== TRAP1 (TNF receptor associated protein 1) in Chlorocebus sabaeus ==

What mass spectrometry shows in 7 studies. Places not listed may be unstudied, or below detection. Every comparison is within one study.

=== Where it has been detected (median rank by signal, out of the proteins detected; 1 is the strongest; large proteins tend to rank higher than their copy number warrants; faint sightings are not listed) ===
- COS-7 cells: #89 of 7900 (1 study)
- Vero E6 cells (Chlorocebus sabaeus with Severe acute respiratory syndrome coronavirus 2): #230 of 2900 (6 studies, 51 to 2300)
- Vero E6 cells: #1200 of 5100 (2 studies, 54 to 2300)